# ANO10 (Anoctamin), Gallus gallus [A0A1D5P0N6]

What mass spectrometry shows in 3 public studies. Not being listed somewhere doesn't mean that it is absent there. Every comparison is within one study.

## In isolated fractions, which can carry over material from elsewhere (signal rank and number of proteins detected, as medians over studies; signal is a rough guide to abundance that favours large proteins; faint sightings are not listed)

pectoralis major muscle, sarcoplasmic reticulum	rank 470 of 1700 (1 study)

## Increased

day 15 vs day 1 of chondrogenic culture — chondrogenic micromass cultures from chicken embryonic limb bud chondroprogenitor cells — 4.1-fold (n=3)
day 6 vs day 1 of chondrogenic culture — chondrogenic micromass cultures from chicken embryonic limb bud chondroprogenitor cells — 3.3-fold (n=3)

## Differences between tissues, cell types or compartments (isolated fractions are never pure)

migrasomes (collagen) vs cell body — Gallus gallus embryo cells — 2.8-fold higher (n=3)